PMM1 – Phosphomannomutase 1, Homo sapiens

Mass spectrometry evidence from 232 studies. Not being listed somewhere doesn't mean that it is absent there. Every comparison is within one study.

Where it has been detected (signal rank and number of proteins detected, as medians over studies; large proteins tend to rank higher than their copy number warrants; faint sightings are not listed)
- white matter | #1800 of 6900 (1 study)
- cardiac organoids | #1600 of 3900 (1 study)
- Hs 578T cells | #1900 of 5500 (1 study)
- HFFF-TERT fibroblasts | #2200 of 6900 (2 studies, 2000 to 2300)
- HFFF-TERT fibroblasts (Homo sapiens with Vaccinia virus) | #2200 of 6900 (2 studies, 2100 to 2400)
- T-REx-293 cells | #2600 of 8900 (1 study)
- iPSC-derived dopaminergic neurons | #2700 of 8800 (1 study)
- IMR-90 cells | #2500 of 7500 (1 study)
- perirhinal cortex | #2000 of 4900 (1 study)
- skin fibroblasts | #2600 of 7300 (2 studies, 2400 to 2800)
- entorhinal cortex | #2100 of 4800 (1 study)
- prefrontal cortex | #2900 of 8500 (1 study)
- SK-MEL-28 cells | #3200 of 11000 (1 study)
- MRC-5 cells | #2500 of 5900 (1 study)
- granulosa cells | #2500 of 5700 (1 study)
- CA1 region of hippocampus | #2400 of 5300 (1 study)
- QBI-293 cells | #2800 of 7000 (1 study)
- cerebral cortex | #2500 of 5500 (2 studies, 1900 to 3000)
- MRC-5 cells (Homo sapiens with Simian adenovirus Y25 with Severe acute respiratory syndrome coronavirus 2) | #2500 of 5900 (1 study)
- temporal cortex | #2300 of 4800 (2 studies, 1900 to 2700)
- mammary xenograft tumor (Homo sapiens with Mus musculus) | #3000 of 8100 (1 study)
- iPSC-derived midbrain dopaminergic neurons | #2800 of 6800 (2 studies, 2400 to 3200)
- HFFF-TERT fibroblasts (Homo sapiens with human cytomegalovirus) | #2900 of 7300 (1 study)
- gingival fibroblasts (Homo sapiens with Human alphaherpesvirus 1) | #2500 of 5200 (1 study)
- HMC3 cells | #3100 of 8200 (1 study)
- OVCAR-8 cells | #2700 of 6000 (1 study)
- lymphoma cell lines | #3300 of 9100 (1 study)
- fibroblasts (Homo sapiens with Murine respirovirus) | #3000 of 7300 (1 study)
- induced neurons | #3200 of 7800 (2 studies, 2700 to 3700)
- brain | #2300 of 4300 (2 studies, 1800 to 2900)
- foreskin fibroblasts | #3100 of 7200 (1 study)
- trophectoderm-like cells | #3400 of 8600 (1 study)
- dermal fibroblasts | #2800 of 5800 (5 studies, 2100 to 3200)
- dental pulp stem cells | #2400 of 4400 (1 study)
- telencephalic organoids | #2900 of 5900 (1 study)
- keratinocytes | #2500 of 4400 (2 studies, 2300 to 2800)
- soleus muscle | #2900 of 5800 (1 study)
- LX-2 cells | #3300 of 7300 (2 studies, 3200 to 3400)
- substantia nigra | #2700 of 5000 (2 studies, 2600 to 2900)
- intestinal organoid monolayers (Homo sapiens with microbial community) | #3100 of 6300 (1 study)
- trophoblast stem cells | #2800 of 5200 (2 studies, 2200 to 3400)
- 1321N1 cells | #4100 of 11000 (1 study)
- SK-MEL-2 cells | #3200 of 6600 (1 study)
- TIG-3 cells | #3200 of 6700 (1 study)
- LM2 cells | #3400 of 7400 (1 study)
- hippocampus | #2600 of 4200 (3 studies, 1700 to 2600)
- HFF-1 cells | #3200 of 6500 (2 studies, 2500 to 4000)
- BJ-5ta cells | #3200 of 6400 (1 study)
- premotor cortex | #2400 of 3700 (1 study)
- HFFF2 cells | #3300 of 6700 (1 study)
- frontal cortex | #3000 of 5500 (2 studies, 1900 to 4100)
- GSC456 glioblastoma stem cells | #3500 of 7000 (1 study)
- VL-17A cells | #3300 of 6100 (1 study)
- cultured breast cell line | #3500 of 6900 (1 study)
- meibomian gland carcinoma cells | #2600 of 3800 (1 study)
- MDA-MB-231 cells | #3400 of 6400 (5 studies, 2900 to 6300)
- cancer-associated fibroblasts | #3500 of 6700 (2 studies, 3200 to 3800)
- aortic smooth muscle cells | #3100 of 5300 (1 study)
- placenta barrier model | #3600 of 7000 (1 study)
- HUVEC-CS cells | #3300 of 5900 (1 study)
- iPSC-derived neurons | #3600 of 6900 (3 studies, 3600 to 4300)
- colon cancer cells | #3400 of 6100 (1 study)
- fibroblasts | #3600 of 7000 (2 studies, 3100 to 4200)
- U2OS cells | #3600 of 7000 (10 studies, middle half 2800 to 4100)
- cardiac fibroblasts | #2700 of 3900 (1 study)
- HFFF-TERT fibroblasts (Homo sapiens with Human betaherpesvirus 5) | #3600 of 7000 (2 studies, 3100 to 4200)
- colorectal cancer organoids | #3400 of 6200 (1 study)
- iPSC-derived astrocytes | #3600 of 6900 (2 studies, 2900 to 4400)
- PANC-1 cells | #4100 of 8500 (2 studies, 2900 to 5200)
- cholangiocytes | #3900 of 7500 (1 study)
- GAMG cells | #3800 of 7000 (2 studies, 3000 to 4600)
- RPE-1 cells | #3100 of 4600 (1 study)
- iPSC-derived neuronal cells | #4000 of 7600 (1 study)
- BT-474 cells | #3900 of 7300 (2 studies, 1800 to 6000)
- prostate cancer cells | #4200 of 8400 (2 studies, 2800 to 5600)
- iPSC-derived cardiomyocytes | #3700 of 6200 (3 studies, 2500 to 6100)
- T24 cells | #4100 of 7700 (2 studies, 3800 to 4400)
- BT-549 cells | #3700 of 6100 (2 studies, 2200 to 5200)
- SW1990 cells | #3900 of 7000 (1 study)
- MD55A3 cells | #4100 of 7700 (1 study)
- RKO cells | #3400 of 5100 (2 studies, 1600 to 5200)
- midbrain organoids | #3800 of 6300 (1 study)
- HEK293T cells | #4400 of 8300 (6 studies, 2500 to 6000)
- colorectal tumor | #4900 of 10000 (1 study)
- hTERT RPE-1 cells | #4100 of 7100 (3 studies, 2300 to 4600)
- MDA-MB-468 cells | #4100 of 6700 (3 studies, 3700 to 5300)
- embryonic stem cells | #4700 of 9000 (3 studies, 4600 to 6200)
- mesangial cells | #4100 of 6800 (1 study)
- HT-1080 cells | #4700 of 8900 (1 study)
- renal proximal tubular epithelial cells | #4400 of 7500 (1 study)
- renal proximal tubular epithelial cells (Homo sapiens with BK polyomavirus) | #4400 of 7500 (1 study)
- melanoma cells | #4400 of 7400 (1 study)
- MFM223 and MDA-MB-231 cells | #4200 of 6900 (1 study)
- skin organoid epidermis | #4300 of 7100 (1 study)
- esophagus | #4000 of 6000 (1 study)
- MAST109 cells | #4800 of 8700 (1 study)
- hippocampal graft (Homo sapiens with Mus musculus) | #4500 of 7600 (1 study)
- 1BR3-hTERT cells | #4400 of 7400 (1 study)
- SaOS-2 cells | #4300 of 7000 (1 study)
- HaCaT cells (Homo sapiens with Human alphaherpesvirus 1) | #4200 of 6600 (1 study)
- SW480 cells | #4300 of 6800 (2 studies, 3100 to 5500)
- OECM-1 cells | #4300 of 6700 (1 study)
- head and neck squamous cell carcinoma tumor | #5100 of 9200 (1 study)
- HCT116 cells | #4600 of 7700 (4 studies, 2800 to 5800)
- osteoblasts | #4500 of 7100 (1 study)
- H1299 cells | #4600 of 7500 (2 studies, 4500 to 4700)
- fibroblasts (Homo sapiens with human cytomegalovirus) | #4400 of 6600 (1 study)
- induced pluripotent stem cells | #4800 of 8000 (6 studies, 3000 to 6600)
- A549 cells (Homo sapiens with Influenza A virus) | #5000 of 8600 (3 studies, 3900 to 6000)
- colon organoids | #4700 of 7400 (1 study)
- cancer cell lines | #4600 of 7300 (1 study)
- Merkel cell carcinoma xenograft tumor (Homo sapiens with Mus musculus) | #5600 of 11000 (1 study)
- HFFF2 cells (Homo sapiens with Human betaherpesvirus 5) | #4500 of 6800 (1 study)
- iPSC-derived astrocytes (Homo sapiens with JC polyomavirus) | #4800 of 7600 (1 study)
- A549 cells | #4800 of 7700 (6 studies, 3500 to 5500)
- iPSC-derived endothelial cells | #4500 of 6700 (1 study)
- NCI-H929 cells | #5100 of 8500 (1 study)
- Ewing sarcoma cells | #4700 of 7300 (1 study)
- SH-SY5Y cells | #5200 of 8900 (2 studies, 4800 to 5700)
- PC-3 cells | #5000 of 8300 (2 studies, 5000 to 5100)
- mesenchymal stem cells | #4800 of 7500 (1 study)
- MIA PaCa-2 cells | #4500 of 6500 (2 studies, 4100 to 4900)
- kidney tubular epithelial cells | #5300 of 9200 (1 study)
- MCF7 and T47D cells | #4800 of 7400 (1 study)
- HepG2 cells | #5100 of 8200 (7 studies, 2100 to 5600)
- HaCaT cells | #5100 of 8100 (2 studies, 4200 to 6000)
- valve interstitial cells | #4900 of 7600 (1 study)
- Huh7 cells | #5600 of 9800 (3 studies, 2500 to 5700)
- SUM159PT cells | #4900 of 7200 (1 study)
- embryoid bodies | #4900 of 7200 (1 study)
- HEK293 cells | #5400 of 8800 (6 studies, 2900 to 6300)
- NCI-H1568 cells | #4900 of 7200 (1 study)
- MCF7 cells | #5400 of 8300 (5 studies, 2200 to 6000)
- A375 cells | #5100 of 7400 (2 studies, 4700 to 5600)
- NCI-H2030 cells | #5300 of 7900 (1 study)
- HMy2.C1R cells | #5200 of 7700 (1 study)
- HT-29 cells | #5800 of 9400 (2 studies, 5500 to 6100)
- NCI-H1975 cells | #5300 of 7900 (1 study)
- Mast97 cells | #5600 of 8700 (1 study)
- lung | #6100 of 9800 (2 studies, 5400 to 6800)
- OPM-2 cells | #5500 of 8100 (1 study)
- LNCaP cells | #6200 of 8800 (1 study)
- LS180 cells | #7600 of 11000 (1 study)

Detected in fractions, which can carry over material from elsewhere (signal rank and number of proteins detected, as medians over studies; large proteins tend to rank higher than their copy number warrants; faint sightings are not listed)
- fibroblasts, cytosol | #1700 of 6100 (1 study)
- fibroblasts, cytosol (Homo sapiens with Murine respirovirus) | #1700 of 5900 (1 study)
- angular gyrus, sarkosyl-insoluble fraction | #2200 of 7500 (1 study)

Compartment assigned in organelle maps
- cytosol | U2OS cells, HEK293 cells, SGBS preadipocytes

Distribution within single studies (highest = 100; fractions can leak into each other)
- MDA-MB-157 cells 100, HCC38 cells 84, HCC1143 cells 83, SUM149PT cells 70, down to T47D cells 34
- MDA-MB-468 cells 100, SUM185PE cells 78, MDA-MB-453 cells 72, BT-549 cells 62, down to MDA-MB-231 cells 50
- foreskin fibroblasts 100, embryoid bodies 34, induced pluripotent stem cells 31
- G-361 cells 100, SK-MEL-3 cells 42, SH-4 cells 23, SK-MEL-1 cells 23, down to A375 cells 16
- CCRF-SB cells 100, MOLT-3 cells 92, COG-LL-394h cells 90, TALL-104 cells 89, down to MHH-CALL-4 cells 29
- PLC/PRF/5 cells 100, HepG2 cells 85, HuH-6 cells 62, Huh7 cells 60, down to Hep3B cells 40
- SK-MEL-2 cells 100, NCI-H1975 cells 44, NCI-H2030 cells 44, LPS141 cells 29, down to K562 cells 12
- PLC/PRF/5 cells 100, HepG2 cells 85, Huh-6 cells 63, Huh7 cells 60, down to Hep3B cells 40

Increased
- ITM2B knockdown vs control [migrasomes purified from human 786-O renal carcinoma cells]: 1.6-fold (n=3)
- vemurafenib (24 h) vs untreated [human A375 melanoma cells]: 1.5-fold (n=3)
- differentiated cells vs stem cells [differentiated epithelial cells of human colon organoids grown in vitro vs stem cells of human colon organoids grown in vitro]: 2.3-fold (n=3)
- conversion into adipocyte-like cells vs non-converted fibroblasts [normal human dermal fibroblasts cultured in vitro]: 4.6-fold (n=6)
- YRDC knockdown vs control knockdown, both in high threonine medium [human GSC456 glioblastoma stem cells]: 1.4-fold (n=4)
- E326K GCase overexpression vs empty vector [human Flp-In T-REx HEK293 cells inducibly expressing V5-FLAG-tagged GCase or empty vector]: 1.6-fold (n=2)
- L444P GCase overexpression vs empty vector [human Flp-In T-REx HEK293 cells inducibly expressing V5-FLAG-tagged GCase or empty vector]: 1.4-fold (n=2)
- MLN4924 (2 µM, 6 h) vs DMSO [human HEK293T cells]: 2.6-fold (n=3)
- MLN4924 (2 µM, 24 h) vs DMSO [human HEK293T cells]: 3-fold (n=3)
- replicative senescent vs proliferative [NP-40-insoluble fraction of human IMR90 lung fibroblasts]: 1.8-fold (n=4)
- replicative senescent vs proliferative, both ATP-supplemented [NP-40-insoluble fraction of human IMR90 lung fibroblasts]: 1.7-fold (n=4)
- replicative senescent vs proliferative [total lysate of human IMR90 lung fibroblasts]: 1.6-fold (n=4)
- Inflachromene (5 days) vs untreated [proliferative early-passage human IMR90 lung fibroblasts]: 1.7-fold (n=3)
- replicative senescence vs proliferative cells [human IMR90 lung fibroblasts]: 1.6-fold (n=4)
- induced hepatocytes vs iPSCs, both control [induced hepatocytes differentiated from human iPSCs in culture vs human induced pluripotent stem cells]: quantified only in iHep control (n=5)
- Ngn2-induced neurons (18 days) vs hiPSCs [human hiPSC-derived Ngn2-induced neurons vs human hiPSCs]: 3.8-fold (n=2)
- 9 days of differentiation vs undifferentiated iPSCs [human iPSC-derived NGN2-induced glial-free excitatory neurons (igNeurons) differentiated from iPSCs]: 3.2-fold (n=3)
- day 40 neurons vs undifferentiated iPSCs [human iPSC-derived NGN2-induced glial-free excitatory neurons (igNeurons) differentiated from iPSCs]: 10-fold (n=3)
- day 60 vs day 5 of maturation, wild type [human iPSC-derived cardiomyocytes]: 7.5-fold (n=3)
- day 60 vs day 5 of maturation, cTnC D65A mutant [human iPSC-derived cardiomyocytes]: 32-fold (n=3)
- day 21 of neuronal differentiation vs undifferentiated iPSCs [human KOLF2.1J iPSCs differentiated into neurons in culture]: 1.8-fold (n=5)
- day 28 of neuronal differentiation vs undifferentiated iPSCs [human KOLF2.1J iPSCs differentiated into neurons in culture]: 1.9-fold (n=5)
- HSV-1 (MOI 1, 5 days) vs mock infection [human iPSC-derived (KOLF2.1J) neurons differentiated for 21 days]: 2.1-fold (n=3)
- day 17 of differentiation vs day 0 iPSCs [human Ff-I01 iPSCs differentiated into hepatocyte-like cells in 2D culture]: 2.4-fold (n=2)
- day 21 of differentiation vs day 0 iPSCs [human Ff-I01 iPSCs differentiated into hepatocyte-like cells in 2D culture]: 3.5-fold (n=3)
- 10 nM R1881 vs ethanol vehicle [human LNCaP cells grown in charcoal-stripped serum medium]: 1.9-fold (n=3)
- TGF-β1 (10 days) vs untreated [human MCF10A cells]: 1.3-fold (n=2)
- STARD7 shRNA knockdown vs control shRNA [human MCF7 breast cancer cells]: 1.8-fold (n=3)
- palbociclib (7 days) vs DMSO, in serum-containing medium [human MDA-MB-231 breast cancer cells]: 1.3-fold (n=2)
- PC3 prostate cancer cells vs benign RWPE-1 cells, both in MEM [human PC3 prostate cancer cells vs human RWPE-1 benign prostate epithelial cells]: 3.2-fold (n=3)
- day 3 vs day 0 of neuronal induction, 3D culture [human ReNcell neural stem cells differentiated into neurons]: 1.5-fold (n=2)
- palbociclib 6 days vs 2 days [human RPE1 cells arrested in G1 with palbociclib]: 1.3-fold (n=3)
- palbociclib alone (enlarged) vs palbociclib plus Torin1 for 6 days [human RPE1 cells arrested in G1 with palbociclib]: 1.3-fold (n=3)
- enlarged cells vs contact-inhibited cells, both in palbociclib for 6 days [human RPE1 cells arrested in G1 with palbociclib]: 1.4-fold (n=3)
- differentiated vs undifferentiated, wild type [human SH-SY5Y neuroblastoma cells]: quantified only in Diff WT (n=3)
- heterozygous USP7 knockout vs wild type, differentiated [human SH-SY5Y neuroblastoma cells]: 1.5-fold (n=3)
- 1 nM R1881 for 28 h vs DMSO [human VCaP prostate cancer cells after 2 days in hormone-deprived medium]: 1.9-fold (n=3)

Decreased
- 6 Gy irradiation (48 h) vs untreated, in PBRM1 knockout cells [human 1BR3-hTERT immortalized fibroblasts]: 1.6-fold (n=2)
- TNFa-mix vs untreated [human Caco-2 cells]: quantified only in untreated (n=6)
- alpha variant SARS-CoV-2 (7 days) vs not infected [human Calu-3 lung adenocarcinoma cells]: 1.3-fold (n=3)
- embryoid body differentiation vs undifferentiated stem cells [embryoid bodies differentiated from human H9 embryonic stem cells vs human H9 embryonic stem cells]: 1.5-fold (n=3)
- STIL vs FOXJ1-negative epithelium [laser-microdissected epithelial cells from human fallopian tube lesions and high-grade serous carcinoma]: 1.7-fold (n=8)
- CB039 (24 h) vs DMSO [human HCT-116 colon cancer cells]: 2.1-fold (n=4)
- indisulam (24 h) vs DMSO [human HCT116 cells]: 3-fold (n=6)
- BI03058451 (1 µM, 24 h) vs DMSO [human HEK293 cells]: 1.3-fold (n=3)
- cycloheximide (100 µg/ml, 24 h) vs DMSO [human HEK293 cells]: 1.3-fold (n=3)
- CC-885 (1 µM, 24 h) vs DMSO [human HEK293 cells]: 1.4-fold (n=3)
- COX6B1 knockout vs wild type [human HEK293 cells]: 1.7-fold (n=3)
- ATP5F1B knockout vs wild type [human HEK293 cells]: 1.7-fold (n=3)
- chronic heat stress 39 °C for 1 day vs 37 °C, Hsp90α knockout [human HEK293T cells]: 1.6-fold (n=3)
- diclofenac plus interleukin-6 vs interleukin-6 alone [human HepG2 hepatoma cells]: 1.6-fold (n=3)
- diclofenac vs DMSO vehicle [human HepG2 hepatoma cells]: 1.9-fold (n=3)
- HCMV infection (72 h) vs mock, in ZAP knockout cells [human HFF-1 foreskin fibroblasts]: 1.8-fold (n=4)
- RSL3 vs vehicle (DMSO) [human HT-1080 fibrosarcoma cells]: 1.4-fold (n=3)
- 10 µM DUBTAC A1 (48 h) vs DMSO [human Huh7 cells]: 1.7-fold (n=3)
- iPSC 201B7 vs parental dermal fibroblasts [human induced pluripotent stem cells 201B7 vs human dermal fibroblasts HDF1388 in culture]: 3.7-fold (n=3)
- differentiation day 1 (24 h) vs proliferating myoblasts (day -1) [immortalized human KM155C25 skeletal muscle satellite cells]: 1.5-fold (n=3)
- differentiation day 2 (48 h) vs proliferating myoblasts (day -1) [immortalized human KM155C25 skeletal muscle satellite cells]: 1.5-fold (n=3)
- differentiation day 3 (72 h) vs proliferating myoblasts (day -1) [immortalized human KM155C25 skeletal muscle satellite cells]: 1.5-fold (n=3)
- differentiation day 4 (96 h) vs proliferating myoblasts (day -1) [immortalized human KM155C25 skeletal muscle satellite cells]: 1.3-fold (n=3)
- compound T (48 h) vs DMSO [human LNCaP cells]: quantified only in LNCaP DMSO (n=3)
- doxycycline-induced EWSR1-FLI1 knockdown vs untreated [human MHH-ES-1 Ewing sarcoma cells with doxycycline-inducible EWSR1-FLI1 shRNA]: 2.2-fold (n=3)
- ALKAL2 with lorlatinib vs ALKAL2 alone, 24 h [human NB1 neuroblastoma cells]: 1.5-fold (n=2)
- IFN-γ (48 h) vs no IFN-γ, both with PTP4A1 siRNA [human NCI-H1944 lung adenocarcinoma cells]: 1.4-fold (n=3)
- day 59 duct-like organoids vs day 13 pancreatic progenitors [pancreatic cells differentiated in vitro from human embryonic stem cell line HUES8]: 2.8-fold (n=3)
- compound T (48 h) vs DMSO [human PC3 cells]: 2.2-fold (n=3)
- 10 µM TBBPA vs DMSO (4 days) [in vitro differentiated human SGBS adipocytes]: 1.6-fold (n=4)
- 10 µM TBBPA vs DMSO (8 days) [in vitro differentiated human SGBS adipocytes]: 1.7-fold (n=4)
- 10 µM TCBPA vs DMSO (8 days) [in vitro differentiated human SGBS adipocytes]: 1.8-fold (n=4)
- differentiation for 10 days vs undifferentiated, wild type [human SH-SY5Y neuroblastoma cells]: 1.8-fold (n=3)
- early-onset Alzheimer's disease vs age-matched cognitively unimpaired younger controls [post-mortem middle temporal lobe grey matter from human donors]: 1.5-fold (n=11)
- MVA infection (12 h) vs mock-infected (12 h) [PMA-differentiated human THP-1 macrophages]: 1.6-fold (n=2)
- MVA infection with cytosine arabinoside (12 h) vs mock-infected (12 h) [PMA-differentiated human THP-1 macrophages]: 1.6-fold (n=2)
- heat-inactivated MVA (12 h) vs mock-infected (12 h) [PMA-differentiated human THP-1 macrophages]: 1.4-fold (n=2)
- CPSF6 knockdown vs non-silencing control, both at 37 °C [human U-2 OS osteosarcoma cells]: 2.1-fold (n=4)
- CPSF6 knockdown vs non-silencing control, both at 39 °C [human U-2 OS osteosarcoma cells]: 2-fold (n=4)
- 32 °C vs 37 °C in non-silencing control cells [human U-2 OS osteosarcoma cells]: 1.6-fold (n=4)
- 100 mM ethanol for 48 h vs untreated [human VL-17A cells (HepG2 derivative overexpressing alcohol dehydrogenase and CYP2E1)]: 2.6-fold (n=5)

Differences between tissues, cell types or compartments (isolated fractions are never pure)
- FOXJ1-positive vs FOXJ1-negative epithelium [laser-microdissected epithelial cells from human fallopian tube lesions and high-grade serous carcinoma]: 2-fold higher (n=25)
- fibroblasts vs iPSCs [Homo sapiens]: 3-fold higher (n=3)
- foreskin fibroblasts vs HS980 embryonic stem cells [Homo sapiens]: 1.7-fold higher (n=3)
- HepG2 cells vs PH5CH hepatocytes [Homo sapiens]: 1.9-fold higher (n=3)

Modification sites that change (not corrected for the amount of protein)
- K30 ubiquitination (diGly remnant on lysine) (Q92871): CCNF knockout vs wild type [human SH-SY5Y cells]: 1.9-fold lower (n=4)
- S242 phosphorylation (Q92871): cisplatin for 24 h vs untreated, V5 control cells [human OVCAR5 ovarian cancer cells]: quantified only in V5 untreated (n=4)